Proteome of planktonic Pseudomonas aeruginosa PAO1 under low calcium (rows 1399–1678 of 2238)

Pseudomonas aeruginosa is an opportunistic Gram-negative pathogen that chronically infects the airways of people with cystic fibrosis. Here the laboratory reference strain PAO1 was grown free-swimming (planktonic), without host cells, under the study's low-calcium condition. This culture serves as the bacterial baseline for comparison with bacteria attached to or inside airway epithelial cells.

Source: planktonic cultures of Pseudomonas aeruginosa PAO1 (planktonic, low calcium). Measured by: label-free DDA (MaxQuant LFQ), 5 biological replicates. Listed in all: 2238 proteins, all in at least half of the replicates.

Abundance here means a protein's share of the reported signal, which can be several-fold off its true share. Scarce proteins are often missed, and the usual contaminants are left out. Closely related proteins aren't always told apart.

Probable dipeptidase (PA2393): 45 ppm; Phosphate import ATP-binding protein PstB (pstB): 45 ppm; UvrABC system protein B (uvrB): 45 ppm; Glycerol-3-phosphate acyltransferase (plsB): 45 ppm; Probable periplasmic polyamine binding protein (PA0295): 45 ppm; PPM-type phosphatase domain-containing protein (PA0469): 45 ppm; Lipoprotein NlpD/LppB homolog (PA3623): 45 ppm; Type II toxin-antitoxin system RelE/ParE family toxin (PA0124): 45 ppm; DEAD-box ATP-dependent RNA helicase RhpA (PA3950): 45 ppm; Flagellar protein FlgN (PA3352): 45 ppm; fumarylacetoacetase (fahA): 45 ppm; DNA polymerase III subunit delta' (holB): 45 ppm; Ditrans,polycis-undecaprenyl-diphosphate synthase ((2E,6E)-farnesyl-diphosphate specific) (uppS): 45 ppm; Phosphohistidine phosphatase SixA (PA1616): 45 ppm; Heat shock protein 15 (PA5195): 45 ppm; Transcriptional regulatory protein AlgQ (algQ): 44 ppm; Phosphatidic acid phosphatase type 2/haloperoxidase domain-containing protein (PA5194): 44 ppm.
Endolytic murein transglycosylase (mltG): 44 ppm; Probable TonB-dependent receptor (PA3268): 44 ppm; Probable choline transporter (PA5291): 44 ppm; Oligoribonuclease (orn): 44 ppm; Amino-acid acetyltransferase (argA): 44 ppm; NGG1p interacting factor NIF3 (PA3762): 44 ppm; HTH-type transcriptional regulator ArgR (argR): 44 ppm; Probable oxidoreductase (PA4889): 44 ppm; Ubiquinone biosynthesis accessory factor UbiJ (ubiJ): 44 ppm; Probable bacteriophage protein (PA0623): 44 ppm; Flagellar glycosyl transferase, FgtA (fgtA): 44 ppm; Lipoprotein (PA5502): 44 ppm; Carboxyltransferase domain-containing protein (PA2110): 44 ppm; Siroheme synthase (cysG): 44 ppm; Hydroxyacylglutathione hydrolase (gloB): 44 ppm; OmpA-like domain-containing protein (PA0078): 43 ppm; Molybdopterin-synthase adenylyltransferase (moeB): 43 ppm.
Probable chemotaxis transducer (PA4633): 43 ppm; Phytase-like domain-containing protein (PA4966): 43 ppm; GDP-mannose 4,6-dehydratase (gmd): 43 ppm; YcaO domain-containing protein (PA1926): 43 ppm; Transcriptional regulator PsrA (psrA): 43 ppm; Na(+)-translocating NADH-quinone reductase subunit D (nqrD): 43 ppm; Lipopolysaccharide biosynthetic protein LpxO1 (lpxO1): 43 ppm; L-threonine dehydratase (ilvA2): 43 ppm; Protein FdhE homolog (fdhE): 43 ppm; Probable ATP-binding component of ABC transporter (PA2812): 43 ppm; tRNA modification GTPase MnmE (mnmE): 43 ppm; NAD(P) transhydrogenase subunit beta (pntB): 43 ppm; rRNA methyltransferase (rrmA): 43 ppm; Putative glucose-6-phosphate 1-epimerase (PA5422): 42 ppm; Glutamyl-tRNA(Gln) amidotransferase subunit C (gatC): 42 ppm; Uncharacterized protein (PA1913): 42 ppm; Probable secretion pathway ATPase (PA5210): 42 ppm.
D-aminoacyl-tRNA deacylase (dtd): 42 ppm; Probable glutathione S-transferase (PA1655): 42 ppm; Probable 2-hydroxyacid dehydrogenase (PA3896): 42 ppm; Amidohydrolase-related domain-containing protein (PA3170): 42 ppm; Mucoidy inhibitor MuiA (PA1494): 42 ppm; Thiol:disulfide interchange protein DsbD 1 (dsbD1): 42 ppm; Flagellar P-ring protein (flgI): 42 ppm; Effector EagT6 (eagT6): 42 ppm; AAA+ ATPase domain-containing protein (PA4308): 42 ppm; MaoC-like domain-containing protein (PA4015): 42 ppm; Adenosine 5'-phosphosulfate reductase (cysH): 42 ppm; Probable porin (PA4179): 42 ppm; Acyl-CoA thioesterase II (PA2871): 42 ppm; Formamidopyrimidine-DNA glycosylase (mutM): 41 ppm; Prepilin leader peptidase/N-methyltransferase (pilD): 41 ppm; Probable binding protein component of ABC dipeptide transporter (PA5317): 41 ppm; Anthranilate phosphoribosyltransferase (trpD): 41 ppm.
Putative glutamine transport system permease protein GlnP (PA5075): 41 ppm; Lipoprotein (PA4058): 41 ppm; Outer-membrane lipoprotein LolB (lolB): 41 ppm; Ribosomal RNA large subunit methyltransferase H (rlmH): 41 ppm; tRNA pseudouridine synthase D (truD): 41 ppm; Stress response kinase A (srkA): 41 ppm; PepSY domain-containing protein (PA3789): 41 ppm; Transcriptional regulator PcaR (pcaR): 41 ppm; Sulfur carrier protein TusA (tusA): 41 ppm; diguanylate cyclase (PA0169): 41 ppm; protein-tyrosine-phosphatase (ptpA): 41 ppm; Protein TonB (PA4679): 41 ppm; Helix destabilizing protein of bacteriophage Pf1 (PA0720): 41 ppm; Regulatory protein PcrH (pcrH): 41 ppm; L-cysteine desulfhydrase Cds1 (cds1): 41 ppm; Probable hemin degrading factor (PA4709): 41 ppm; Exo-alpha-sialidase (PA5136): 41 ppm.
DUF411 domain-containing protein (PA4714): 41 ppm; Exodeoxyribonuclease I (sbcB): 41 ppm; Protein TonB (tonB): 40 ppm; DUF1318 domain-containing protein (PA5305): 40 ppm; N-acetyltransferase domain-containing protein (PA3270): 40 ppm; GNAT family N-acetyltransferase (PA5003): 40 ppm; 2-heptyl-4(1H)-quinolone synthase subunit PqsB (pqsB): 40 ppm; Tyrosine--tRNA ligase 1 (tyrS1): 40 ppm; Uncharacterized protein (PA2720): 40 ppm; Fumarate hydratase class II 1 (fumC1): 40 ppm; Probable enoyl-CoA hydratase/isomerase (PA0745): 40 ppm; DUF1883 domain-containing protein (PA1840): 40 ppm; Two-component response regulator RocA1 (rocA1): 40 ppm; non-specific serine/threonine protein kinase (ppkA): 40 ppm; Carboxypeptidase regulatory-like domain-containing protein (PA1324): 40 ppm; Probable oxidoreductase (PA2491): 40 ppm; Dual-specificity RNA pseudouridine synthase RluA (rluA): 40 ppm.
Uncharacterized protein (PA1036): 39 ppm; Methyltransferase type 11 domain-containing protein (PA5459): 39 ppm; Bifunctional alpha/beta hydrolase/class I SAM-dependent methyltransferase (PA2540): 39 ppm; GTP cyclohydrolase 1 type 2 homolog (PA4445): 39 ppm; LemA family protein (PA4369): 39 ppm; BPL/LPL catalytic domain-containing protein (PA4286): 39 ppm; Histidine utilization repressor (hutC): 39 ppm; CobW C-terminal domain-containing protein (PA4604): 39 ppm; UDP-N-acetylenolpyruvoylglucosamine reductase (murB): 38 ppm; Peptide methionine sulfoxide reductase MsrB (msrB): 38 ppm; Probable esterase (PA1047): 38 ppm; dTDP-4-dehydrorhamnose reductase (PA4069): 38 ppm; Uncharacterized protein PA0392 (PA0392): 38 ppm; DUF4870 domain-containing protein (PA5333): 38 ppm; HlyC/CorC family transporter (PA5362): 38 ppm; Patatin-like phospholipase family protein (PA2660): 38 ppm; VOC domain-containing protein (PA3956): 38 ppm.
DUF2059 domain-containing protein (PA0309): 38 ppm; Transmembrane protein (PA2761): 38 ppm; Smr domain-containing protein (PA1675): 38 ppm; Pyridoxal phosphate homeostasis protein (PA0394): 37 ppm; Hydrogen cyanide synthase subunit HcnB (hcnB): 37 ppm; Probable hydrolase (PA2974): 37 ppm; Type VI secretion system lipoprotein TssJ (PA0080): 37 ppm; Shikimate kinase (aroK): 37 ppm; Heme-transport protein, PhuT (phuT): 37 ppm; Glutathione-regulated potassium-efflux system protein KefB (kefB): 37 ppm; AAA family ATPase (PA2875): 37 ppm; Translocator protein PopB (popB): 37 ppm; Secreted protein (PA5120): 37 ppm; 3-oxoadipate CoA-transferase (dhcA): 37 ppm; Cytochrome c biogenesis ATP-binding export protein CcmA (ccmA): 37 ppm; 4-diphosphocytidyl-2-C-methyl-D-erythritol kinase (ispE): 37 ppm; MoxR family ATPase (PA3070): 37 ppm.
PKHD-type hydroxylase PiuC (piuC): 37 ppm; AAA domain-containing protein (PA5028): 37 ppm; AAA family ATPase (PA3728): 37 ppm; Glutamate racemase (murI): 37 ppm; Probable chorismate pyruvate-lyase (ubiC): 37 ppm; Immune protein Tsi4 (tsi4): 37 ppm; Autotransporter domain-containing protein (PA0328): 37 ppm; Universal stress protein (PA3017): 37 ppm; Bis(5'-nucleosyl)-tetraphosphatase, symmetrical (apaH): 37 ppm; NADH dehydrogenase (ndh): 36 ppm; Membrane-bound lytic murein transglycosylase A (PA1222): 36 ppm; DUF808 domain-containing protein (PA1857): 36 ppm; 2-heptyl-4(1H)-quinolone synthase subunit PqsC (pqsC): 36 ppm; Glutathione peroxidase (PA1287): 36 ppm; PepSY domain-containing protein (PA2403): 36 ppm; Probable chemotaxis transducer (PA4290): 36 ppm; CheW-like domain-containing protein (PA1463): 36 ppm.
Secretion protein MttC (mttC): 36 ppm; Isochorismatase-like domain-containing protein (PA5507): 36 ppm; Probable transcriptional regulator (PA3260): 36 ppm; Putative glucose-6-phosphate 1-epimerase (PA3185): 36 ppm; Holliday junction branch migration complex subunit RuvB (ruvB): 36 ppm; GAF domain-containing protein (PA2822): 36 ppm; Porin P (oprP): 36 ppm; Phospholipid/glycerol acyltransferase domain-containing protein (PA3267): 36 ppm; Release factor glutamine methyltransferase (prmC): 36 ppm; Probable oxidoreductase (PA5309): 36 ppm; UbiH protein (ubiH): 35 ppm; Type VI secretion system spike protein VgrG1a (vgrG1a): 35 ppm; FecR protein domain-containing protein (PA4035): 35 ppm; Probable transcriptional regulator (PA2551): 35 ppm; S-formylglutathione hydrolase (PA3628): 35 ppm; Putative 3-methyladenine DNA glycosylase (PA4010): 35 ppm; Probable transcriptional regulator (PA4831): 35 ppm.
C4-dicarboxylate ABC transporter substrate-binding protein (PA3848): 35 ppm; Probable major facilitator superfamily (MFS) transporter (PA4887): 35 ppm; Nicotinate phosphoribosyltransferase 2 (pncB2): 35 ppm; Phenylalanine-4-hydroxylase (phhA): 35 ppm; cyclic-guanylate-specific phosphodiesterase (PA0285): 35 ppm; Spermidine/putrescine import ATP-binding protein PotA (potA): 35 ppm; Uncharacterized protein (PA5002): 35 ppm; Probable outer membrane protein (PA1041): 35 ppm; STAS domain-containing protein (PA3347): 35 ppm; Transmembrane protein (PA1825): 35 ppm; Biofilm-associated metzincin protease inhibitor (bamI): 35 ppm; Aminoglycoside 3'-phosphotransferase (aph): 34 ppm; Pyridoxal kinase PdxY (pdxY): 34 ppm; Oligopeptide transporter, OPT family (PA3934): 34 ppm; Glutamate synthase domain-containing protein (PA3602): 34 ppm; Type III secretion regulatory protein ExsE (exsE): 34 ppm; Alanine racemase, catabolic (dadX): 34 ppm.
ribonucleoside-diphosphate reductase (nrdJb): 34 ppm; Methionine biosynthesis protein MetW (PA0389): 34 ppm; C4-dicarboxylate transport transcriptional regulatory protein DctD (dctD): 34 ppm; diguanylate cyclase (wspR): 34 ppm; FAD:protein FMN transferase (PA2993): 34 ppm; Transcription elongation factor GreB (greB): 34 ppm; S1 motif domain-containing protein (PA1116): 34 ppm; Cupin type-2 domain-containing protein (PA1140): 34 ppm; Potassium-transporting ATPase KdpC subunit (kdpC): 34 ppm; DUF1513 domain-containing protein (PA4373): 34 ppm; Lipopolysaccharide kinase (PA5007): 34 ppm; Probable transcriptional regulator (PA1504): 34 ppm; Sulfatase-modifying factor enzyme-like domain-containing protein (PA0071): 33 ppm; DUF924 domain-containing protein (PA5109): 33 ppm; Threonylcarbamoyl-AMP synthase (tsaC): 33 ppm; FAD/FMN-containing dehydrogenase (PA4533): 33 ppm; Probable heat-shock protein (PA4873): 33 ppm.
MOSC domain-containing protein (PA2229): 33 ppm; Probable binding protein component of ABC transporter (PA0602): 33 ppm; DJ-1/PfpI domain-containing protein (PA4336): 33 ppm; Response regulator GacA (gacA): 33 ppm; Chromosome partition protein Smc (smc): 33 ppm; Water stress and hypersensitive response domain-containing protein (PA1035): 33 ppm; Probable porin (PA3038): 33 ppm; Replication-associated recombination protein A (PA2613): 33 ppm; tRNA 2-selenouridine synthase (selU): 33 ppm; 3-oxoacyl-[acyl-carrier-protein] synthase 2 (fabF2): 33 ppm; Alginate biosynthesis transcriptional regulatory protein AlgB (algB): 33 ppm; NAD(P)H-dependent anabolic L-arginine dehydrogenase DauB (dauB): 33 ppm; Homogentisate 1,2-dioxygenase (hmgA): 33 ppm; NADH-quinone oxidoreductase subunit M (nuoM): 33 ppm; Uncharacterized protein (PA1117): 33 ppm; ATP-dependent dethiobiotin synthetase BioD (bioD): 33 ppm; Cell division protein ZapA (zapA): 33 ppm.
tRNA-dihydrouridine(20/20a) synthase (dusA): 33 ppm; CN hydrolase domain-containing protein (PA3093): 33 ppm; NAD-dependent epimerase/dehydratase domain-containing protein (PA4631): 33 ppm; Probable glutathione S-transferase (PA4401): 33 ppm; YrdC-like domain-containing protein (PA3199): 33 ppm; Nucleoside triphosphate pyrophosphohydrolase (PA0935): 33 ppm; Lipoprotein (PA2581): 33 ppm; Pyocin protein (PA3866): 33 ppm; Neutral zinc metallopeptidase (PA4717): 33 ppm; Small ribosomal subunit biogenesis GTPase RsgA (rsgA): 33 ppm; Bifunctional NAD(P)H-hydrate repair enzyme (nnrD): 33 ppm; Acyl-homoserine lactone acylase PvdQ (pvdQ): 32 ppm; Dihydrolipoyl dehydrogenase (lpdV): 32 ppm; Phosphoribosyl-ATP pyrophosphatase (hisE): 32 ppm; Quinone oxidoreductase (qor): 32 ppm; RNA pyrophosphohydrolase (rppH): 32 ppm; Probable nicotinate-nucleotide adenylyltransferase (nadD): 32 ppm.
Negative regulator of flagellin synthesis (flgM): 32 ppm; Chloramphenicol acetyltransferase (cat): 32 ppm; 4-hydroxythreonine-4-phosphate dehydrogenase (pdxA): 32 ppm; HTH-type transcriptional regulator HexR (hexR): 32 ppm; Probable Resistance-Nodulation-Cell Division (RND) efflux transporter (PA0158): 32 ppm; D-alanine--D-alanine ligase A (ddlA): 32 ppm; 2Fe-2S ferredoxin-type domain-containing protein (PA4620): 32 ppm; Esterase (PA4968): 32 ppm; Probable binding protein component of ABC transporter (PA1810): 32 ppm; Glutamate dehydrogenase (gdhA): 32 ppm; Type II secretion system protein N (xcpP): 32 ppm; glutaryl-CoA dehydrogenase (ETF) (gcdH): 32 ppm; Probable transcriptional regulator (PA4135): 32 ppm; Sulfurtransferase TusD homolog (tusD): 32 ppm; Probable c-type cytochrome (PA4619): 32 ppm; Hydrogen cyanide synthase subunit HcnC (hcnC): 32 ppm; Probable oxidoreductase (PA3256): 32 ppm.
Probable major facilitator superfamily (MFS) transporter (PA5370): 32 ppm; phospholipase D (PA3727): 32 ppm; GTP cyclohydrolase 1 1 (folE1): 32 ppm; GST N-terminal domain-containing protein (PA0467): 32 ppm; 8-amino-7-oxononanoate synthase (bioF): 32 ppm; 2-dehydro-3-deoxy-phosphogluconate aldolase (PA3131): 31 ppm; Probable transcriptional regulator (PA3122): 31 ppm; Flavin reductase like domain-containing protein (PA1644): 31 ppm; Uncharacterized protein (PA2731): 31 ppm; Acyl-CoA thioesterase 2 (tesB): 31 ppm; Transcriptional regulator np20 (np20): 31 ppm; tRNA 5-methylaminomethyl-2-thiouridine biosynthesis bifunctional protein MnmC (mnmC): 31 ppm; Probable transcriptional regulator (PA3458): 31 ppm; DUF3999 domain-containing protein (PA5113): 31 ppm; Thioesterase domain-containing protein (PA0968): 31 ppm; Uncharacterized protein (PA2820): 31 ppm; Purine nucleoside phosphorylase PA4543 (PA4543): 31 ppm.
HTH-type transcriptional regulator PrtR (prtR): 31 ppm; DUF6985 domain-containing protein (PA0568): 31 ppm; Probable glutamine synthetase (PA2040): 31 ppm; Dual-specificity RNA pseudouridine synthase RluF (PA1110): 31 ppm; DNA polymerase III subunit chi (holC): 31 ppm; Bifunctional glutamine synthetase adenylyltransferase/adenylyl-removing enzyme (glnE): 31 ppm; Carboxyltransferase domain-containing protein (PA2111): 31 ppm; Dihydroneopterin triphosphate 2'-epimerase (folX): 31 ppm.